Title: Rock2 – Rho-associated protein kinase 2 in Rattus norvegicus

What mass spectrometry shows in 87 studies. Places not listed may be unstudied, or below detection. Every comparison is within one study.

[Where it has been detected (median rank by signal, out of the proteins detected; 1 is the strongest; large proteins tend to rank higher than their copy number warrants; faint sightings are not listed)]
* lateral septum [#140 of 3800 (1 study)]
* medial prefrontal cortex [#250 of 4500 (1 study)]
* neurointermediate lobe of pituitary [#370 of 7400 (2 studies, 320 to 420)]
* frontal cortex [#500 of 5800 (2 studies, 290 to 700)]
* medial amygdala [#450 of 4500 (1 study)]
* cardiomyocyte-neuron co-culture [#340 of 2500 (1 study)]
* hippocampus [#520 of 4400 (9 studies, middle half 330 to 870)]
* heart left ventricle [#530 of 3300 (4 studies, 230 to 1400)]
* nucleus accumbens [#710 of 5900 (2 studies, 430 to 980)]
* right atrium [#700 of 5700 (1 study)]
* right ventricle [#720 of 5300 (1 study)]
* left atrium [#760 of 5600 (1 study)]
* left ventricle [#750 of 5400 (1 study)]
* neocortex [#640 of 3300 (1 study)]
* cerebellum molecular layer [#850 of 5100 (1 study)]
* cardiomyocytes [#760 of 3500 (4 studies, 310 to 1200)]
* C6 cells [#540 of 1300 (1 study)]
* cerebral cortex [#920 of 3900 (1 study)]
* heart ventricle [#680 of 2100 (1 study)]
* primitive heart tube [#1300 of 7100 (1 study)]
* NR8383 cells [#1200 of 6000 (1 study)]
* spinal cord [#1200 of 5500 (4 studies, 990 to 1700)]
* heart [#940 of 3200 (10 studies, middle half 750 to 1400)]
* Sertoli cells [#1200 of 4400 (1 study)]
* cerebellar white matter [#1300 of 4900 (1 study)]
* cardiac fibroblasts [#1000 of 2800 (1 study)]
* urine [#900 of 1900 (1 study)]
* lung [#1500 of 5100 (3 studies, 930 to 1900)]
* heart primordium [#1800 of 7200 (1 study)]
* bone marrow mesenchymal stromal cells [#1900 of 7300 (1 study)]
* cortical neurons [#1500 of 4700 (1 study)]
* brain [#1200 of 3000 (8 studies, middle half 820 to 1400)]
* astrocytes [#1400 of 3700 (1 study)]
* spleen [#1200 of 2600 (1 study)]
* biotube graft [#1000 of 1600 (1 study)]
* trigeminal ganglion [#1800 of 4800 (1 study)]
* INS-1E cells [#2100 of 6300 (2 studies, 1300 to 2900)]
* PC12 cells [#1400 of 2900 (2 studies, 840 to 2000)]
* INS-1 832/13 cells [#1500 of 3200 (1 study)]
* R28 cells [#1700 of 4200 (1 study)]
* liver [#1700 of 3900 (4 studies, 1300 to 1800)]
* kidney [#2200 of 6200 (4 studies, 1500 to 3300)]
* glomerulus [#2200 of 6200 (1 study)]
* oligodendrocyte precursor cells [#1700 of 3400 (1 study)]
* cochlea [#1300 of 2000 (1 study)]
* skeletal muscle [#1700 of 2600 (2 studies, 1100 to 2300)]
* kidney tubules [#2700 of 5900 (1 study)]
* testis [#2500 of 4200 (2 studies, 1800 to 3300)]
* RCS cells [#2300 of 3400 (1 study)]
* spermatocytes [#2600 of 4300 (1 study)]
* atrial cardiomyocytes [#2800 of 4400 (1 study)]
* INS-1 cells [#3000 of 5000 (1 study)]
* submandibular gland [#3000 of 4700 (1 study)]
* cultured neuronal cells [#3500 of 6300 (1 study)]

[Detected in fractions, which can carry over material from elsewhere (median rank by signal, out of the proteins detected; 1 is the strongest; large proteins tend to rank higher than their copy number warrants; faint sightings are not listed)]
* frontal cortex, synaptosomes [#320 of 6700 (1 study)]
* hippocampus, synaptoneurosomes [#310 of 3800 (1 study)]
* cultured neurons, membranes [#240 of 2300 (1 study)]
* L6 myoblasts, membranes [#600 of 6200 (1 study)]
* hippocampus, synaptosomes [#620 of 2100 (1 study)]
* right ventricle, mitochondria [#670 of 2500 (1 study)]
* INS-1E cells, cytoplasm [#1200 of 6800 (1 study)]

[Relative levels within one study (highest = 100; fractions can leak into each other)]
* brain 100, lung 64, heart 62, spleen 35, down to liver 18
* lung 100, kidney 50, skeletal muscle 46, testis 33
* fractions of INS-1E cells: cytoplasm 100, whole 22, nucleus 3, membranes 3

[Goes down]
* 3D spheroid culture vs 2D monolayer culture [primary cells from DMBA-induced mammary tumours of female Wistar rats, expanded in culture]: 1.5-fold (n=5)

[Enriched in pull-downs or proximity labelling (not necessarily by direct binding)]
* AKAP2 immunoprecipitation vs control IgG [anti-AKAP2 immunoprecipitations from primary rat cardiac fibroblasts]: quantified only in AKAP2 IP (n=3)

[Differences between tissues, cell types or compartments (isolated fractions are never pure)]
* synaptic vesicle fraction vs synaptosome fraction [Rattus norvegicus brain]: 5.5-fold lower (n=3)
* cytoplasm vs total lysate [Rattus norvegicus INS-1E cells]: 3.1-fold higher (n=3)
* membrane fraction vs total lysate [Rattus norvegicus INS-1E cells]: 11-fold lower (n=3)
* nucleus vs total lysate [Rattus norvegicus INS-1E cells]: 7.3-fold lower (n=3)
* kidney vs lung [Rattus norvegicus]: 2.1-fold lower (n=8, technical repeats)
* liver vs brain [Rattus norvegicus]: 5.6-fold lower (n=8, technical repeats)
* lung vs kidney [Rattus norvegicus]: 1.9-fold higher (n=4)

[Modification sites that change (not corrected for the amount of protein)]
* S1374 phosphorylation (Q62868): myocardial hypertrophy and fibrosis model vs control [rat cardiac cells in an in vitro model of myocardial hypertrophy and fibrosis]: 2.6-fold lower (n=3)
* S1374 phosphorylation (Q62868): aripiprazole vs untreated [differentiated rat L6 myotubes]: 1.7-fold higher (n=4)